**RBM3 RNA binding motif protein 3, Chlorocebus sabaeus**

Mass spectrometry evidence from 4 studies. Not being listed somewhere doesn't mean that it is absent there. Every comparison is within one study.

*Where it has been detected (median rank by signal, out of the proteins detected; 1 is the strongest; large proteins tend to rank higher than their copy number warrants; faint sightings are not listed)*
• COS-7 cells | rank 2000 of 7900 (1 study)
• Vero E6 cells (Chlorocebus sabaeus with Severe acute respiratory syndrome coronavirus 2) | rank 2300 of 4400 (3 studies, 1100 to 3800)
• Vero E6 cells | rank 2600 of 5100 (2 studies, 1800 to 3400)